== TG 50:0 ==

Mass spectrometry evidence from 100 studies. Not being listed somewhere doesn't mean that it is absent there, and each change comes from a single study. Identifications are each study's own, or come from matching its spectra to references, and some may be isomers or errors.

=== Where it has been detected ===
  blood plasma (Homo sapiens)  17 studies
  blood plasma (Mus musculus)  8 studies
  blood serum (Homo sapiens)  6 studies
  liver (Mus musculus)  5 studies
  feces (Homo sapiens)  4 studies
  subcutaneous adipose tissue (Homo sapiens)  3 studies
  retina (Mus musculus)  3 studies
  sciatic nerve (Mus musculus)  3 studies
  cerebral cortex (Mus musculus)  3 studies
  breast cancer cell lines (Homo sapiens)  2 studies
  kidney cancer cell lines (Homo sapiens)  2 studies
  liver cancer cell lines (Homo sapiens)  2 studies
  prostate cancer cell lines (Homo sapiens)  2 studies
  stomach cancer cell lines (Homo sapiens)  2 studies
  thyroid cancer cells (Homo sapiens)  2 studies
  urinary tract cancer cells (Homo sapiens)  2 studies
  visceral adipose tissue (Homo sapiens)  2 studies
  Huh-7 Lok cells (Homo sapiens)  2 studies
  liver (Homo sapiens)  2 studies
  heart (Mus musculus)  2 studies
  cecal contents (Mus musculus)  2 studies
  peritoneal macrophages (Mus musculus)  2 studies
  bone marrow-derived macrophages (Mus musculus)  2 studies
  kidney (Mus musculus)  2 studies
  basal ganglia (Mus musculus)  2 studies
  cerebellum (Mus musculus)  2 studies
  hippocampus (Mus musculus)  2 studies
  hypothalamus (Mus musculus)  2 studies
  medulla (Mus musculus)  2 studies
  midbrain (Mus musculus)  2 studies
  olfactory bulb (Mus musculus)  2 studies
  pons (Mus musculus)  2 studies
  thalamus (Mus musculus)  2 studies
  blood plasma (Rattus norvegicus)  2 studies
  feces (microbial community with Homo sapiens)  2 studies
  eggs (Aedes albopictus)  1 study
  blood plasma (Bos taurus)  1 study
  uterine flush (Bos taurus)  1 study
  follicular fluid (Bos taurus)  1 study
  duodenum (Canis lupus familiaris)  1 study
  ileum (Canis lupus familiaris)  1 study
  blood plasma (Canis lupus familiaris)  1 study
  head (Drosophila melanogaster)  1 study
  autonomic ganglia cancer cell lines (Homo sapiens)  1 study
  biliary tract cancer cell lines (Homo sapiens)  1 study
  bone cancer cell lines (Homo sapiens)  1 study
  central nervous system cancer cell lines (Homo sapiens)  1 study
  endometrium cancer cell lines (Homo sapiens)  1 study
  haematopoietic and lymphoid cancer cell lines (Homo sapiens)  1 study
  large intestine cancer cell lines (Homo sapiens)  1 study
  lung cancer cell lines (Homo sapiens)  1 study
  esophagus cancer cell lines (Homo sapiens)  1 study
  ovary cancer cell lines (Homo sapiens)  1 study
  pancreas cancer cell lines (Homo sapiens)  1 study
  pleura cancer cell lines (Homo sapiens)  1 study
  salivary gland cancer cell lines (Homo sapiens)  1 study
  skin cancer cell lines (Homo sapiens)  1 study
  soft tissue cancer cell lines (Homo sapiens)  1 study
  upper aerodigestive tract cancer cell lines (Homo sapiens)  1 study
  MDA-MB-468 cells (Homo sapiens)  1 study
  adipocytes (Homo sapiens)  1 study
  urine (Homo sapiens)  1 study
  GSC 8-11 cells (Homo sapiens)  1 study
  pancreatic cyst fluid (Homo sapiens)  1 study
  skeletal muscle (Homo sapiens)  1 study
  muscle (Homo sapiens)  1 study
  AML cell lines (Homo sapiens)  1 study
  B-cell ALL cell lines (Homo sapiens)  1 study
  B-cell lymphoma cell lines (Homo sapiens)  1 study
  CML cell lines (Homo sapiens)  1 study
  Ewing sarcoma cell lines (Homo sapiens)  1 study
  T-cell ALL cell lines (Homo sapiens)  1 study
  T-cell lymphoma cell lines (Homo sapiens)  1 study
  bile duct cancer cell lines (Homo sapiens)  1 study
  chondrosarcoma cell lines (Homo sapiens)  1 study
  colorectal cancer cell lines (Homo sapiens)  1 study
  endometrial cancer cell lines (Homo sapiens)  1 study
  esophageal cancer cell lines (Homo sapiens)  1 study
  giant cell tumor cells (Homo sapiens)  1 study
  glioma cells (Homo sapiens)  1 study
  other leukemia cell lines (Homo sapiens)  1 study
  NSCLC cell lines (Homo sapiens)  1 study
  small cell lung cancer cells (Homo sapiens)  1 study
  Burkitt lymphoma cell lines (Homo sapiens)  1 study
  diffuse large B-cell lymphoma cell lines (Homo sapiens)  1 study
  Hodgkin lymphoma cell lines (Homo sapiens)  1 study
  medulloblastoma cell lines (Homo sapiens)  1 study
  melanoma cell lines (Homo sapiens)  1 study
  mesothelioma cell lines (Homo sapiens)  1 study
  multiple myeloma cells (Homo sapiens)  1 study
  neuroblastoma cell lines (Homo sapiens)  1 study
  osteosarcoma cell lines (Homo sapiens)  1 study
  ovarian cancer cell lines (Homo sapiens)  1 study
  pancreatic cancer cell lines (Homo sapiens)  1 study
  soft tissue sarcoma cells (Homo sapiens)  1 study
  upper aerodigestive cancer cells (Homo sapiens)  1 study
  BT-549 cells (Homo sapiens)  1 study
  CD4+ T cells (Homo sapiens)  1 study
  breast milk (Homo sapiens)  1 study
  prostate (Homo sapiens)  1 study
  22Rv1 cells (Homo sapiens)  1 study
  intestinal lumen (Homo sapiens)  1 study
  stool (Homo sapiens)  1 study
  HEK293T cells (Homo sapiens)  1 study
  thyroid (Homo sapiens)  1 study
  hippocampus (Homo sapiens)  1 study
  frontal cortex (Homo sapiens)  1 study
  Hep3B cells (Homo sapiens)  1 study
  A549 cells (Homo sapiens)  1 study
  proximal small intestine (Mus musculus)  1 study
  distal small intestine (Mus musculus)  1 study
  dorsal root ganglion (Mus musculus)  1 study
  macrophages (Mus musculus)  1 study
  skeletal muscle (Mus musculus)  1 study
  cecum (Mus musculus)  1 study
  cecum (Mus musculus with Bacteroides thetaiotaomicron)  1 study
  lung airways (Mus musculus)  1 study
  blood serum (Mus musculus)  1 study
  heart ventricle (Mus musculus)  1 study
  MC38 tumor (Mus musculus)  1 study
  visceral adipose tissue (Mus musculus)  1 study
  feces (Mus musculus)  1 study
  CD4+ T cells (Mus musculus)  1 study
  portal vein plasma (Mus musculus)  1 study
  supraspinatus muscle (Rattus norvegicus)  1 study
  distal colon (Rattus norvegicus)  1 study
  colon (Rattus norvegicus)  1 study
  intestinal neoplasm (Rattus norvegicus)  1 study
  liver (Rattus norvegicus)  1 study
  kidney (Rattus norvegicus)  1 study

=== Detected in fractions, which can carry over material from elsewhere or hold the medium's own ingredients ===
  corpus luteum, lipid droplets (Bos taurus)  1 study
  culture medium (Homo sapiens)  1 study
  skeletal muscle, mitochondria (Homo sapiens)  1 study
  frontal cortex, extracellular vesicles (Homo sapiens)  1 study
  kidney cortex, mitochondria (Rattus norvegicus)  1 study
  cultured cells, culture medium (Veillonella parvula)  1 study

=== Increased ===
  diabetic (type 1 diabetes) vs non-diabetic [plasma of 36-week-old non-obese diabetic (NOD) mice]: 4.1-fold (n=30)
  high-fat diet with placebo vs chow diet [plasma of 129S1/SvImJ mice from Jackson Laboratory]: 1.9-fold (n=4)
  enteral nutrition diet vs omnivore diet, day 5 [blood plasma of healthy adult volunteers]: 2.3-fold (n=9)
  after meal vs before meal, control low-fat diet [blood plasma of rats fed a low-fat control diet]: 2.2-fold (n=10)
  high-fat diet vs low-fat control diet, before meal [blood plasma of rats fed a high-fat diet vs blood plasma of rats fed a low-fat control diet]: 4.6-fold (n=10)
  high-fat diet vs low-fat control diet, after meal [blood plasma of rats fed a high-fat diet vs blood plasma of rats fed a low-fat control diet]: 2.4-fold (n=10)
  myriocin vs no myriocin, both on trans-unsaturated high-fat diet [blood plasma of Ldlr-/- mice fed a high-fat diet enriched in trans unsaturated fatty acids]: 3.8-fold (n=10)
  streptozotocin-induced diabetes (16 weeks) vs non-diabetic vehicle [blood plasma of adult male FVB/NJ mice]: 7.9-fold (n=6)
  high fat diet vs control diet, in Chchd10 S55L mutant mice [serum of 250-day-old female mice]: 3.4-fold (n=6)
  PTEN and TP53 knockout vs wild type, both 1 month old [human iPSC-derived brain organoids]: 2.7-fold (n=5)
  PTEN, TP53, CDKN2A and CDKN2B knockout vs wild type, both 1 month old [human iPSC-derived brain organoids]: 2.5-fold (n=5)
  PTEN and TP53 knockout vs wild type, both 4 months old [human iPSC-derived brain organoids]: 3.3-fold (n=5)
  PTEN, TP53, CDKN2A and CDKN2B knockout vs wild type, both 4 months old [human iPSC-derived brain organoids]: 2.8-fold (n=5)
  PFOA vs vehicle [liver of female humanized PPARa mice]: 2-fold (n=6)
  PFOA vs vehicle [liver of male humanized PPARa mice]: 3.2-fold (n=5)
  60 days after rotator cuff tear vs before tear [left supraspinatus muscle of rats]: 2.6-fold (n=5)
  high fat diet vs control diet [visceral adipose tissue of C57BL/6 mice bearing MC38 tumors]: 1.9-fold (n=5)

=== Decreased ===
  1 month vs baseline on the Ornish diet [plasma of obese postmenopausal breast cancer survivors on the Ornish diet weight-loss program]: 1.5-fold (n=10)
  6 months vs baseline on the Ornish diet [plasma of obese postmenopausal breast cancer survivors on the Ornish diet weight-loss program]: 1.8-fold (n=10)
  high-fat diet vs control diet, at 16 weeks [blood plasma of male C57BL/6 mice]: 1.8-fold (n=10)
  vegan diet vs omnivore diet, day 5 [blood plasma of healthy adult volunteers]: 4.8-fold (n=9)
  trans vs cis unsaturated high-fat diet [blood plasma of Ldlr-/- mice fed a high-fat diet enriched in trans unsaturated fatty acids vs blood plasma of Ldlr-/- mice fed a high-fat diet enriched in cis unsaturated fatty acids]: 7.6-fold (n=10)
  alkylglycerol diet vs standard chow, in dilated cardiomyopathy [blood plasma of 26-week-old male mice]: 1.8-fold (n=8)
  fasted vs fed in TgL mice after tamoxifen [serum of adult mice]: 3.5-fold (n=4)
  Th17 conditions vs no added cytokines, wild type [in vitro differentiated CD4+ T cells from wild-type C57BL/6 mice]: 2.5-fold (n=3)
  streptozotocin vs none, both on high-fat diet, at 16 weeks [dorsal root ganglia of male C57BL/6 mice]: 1.7-fold (n=10)
  diet reversal to 10% fat vs continued high-fat diet, at 24 weeks [dorsal root ganglia of male C57BL/6 mice]: 1.7-fold (n=10)
  exclusive enteral nutrition diet vs omnivore diet [stool of healthy adult volunteers]: 6.6-fold (n=10)
  vegan diet vs omnivore diet [stool of healthy adult volunteers]: 27-fold (n=8)
  oleic acid (24 h) vs basal medium, in wild-type PNPLA3 cells [human Hep3B cells expressing wild-type PNPLA3]: 2.3-fold (n=12)
  oleic acid (24 h) vs basal medium, in PNPLA3(I148M) cells [human Hep3B cells expressing PNPLA3(I148M)]: 1.9-fold (n=12)